Title: CELE_K03B4.1 (Seryl-tRNA synthetase), Caenorhabditis elegans

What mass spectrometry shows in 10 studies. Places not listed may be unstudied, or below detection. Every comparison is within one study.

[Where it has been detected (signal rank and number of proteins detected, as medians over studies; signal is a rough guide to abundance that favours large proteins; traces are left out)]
• whole animal: no. 2400 of 5000 (3 studies, 2300 to 2900)
• whole organism: no. 2500 of 5100 (3 studies, 2400 to 2900)
• dauer larva: no. 2100 of 3100 (1 study)
• whole body: no. 3000 of 5000 (2 studies, 3000 to 3100)

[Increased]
• whole adult C. elegans worms; daf-2(e1370) vs wild type, both at day 15 of adulthood: 2x (n=4)

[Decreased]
• insoluble protein aggregates from Caenorhabditis elegans; day 6 vs day 0, wild type: 1.6x (n=3)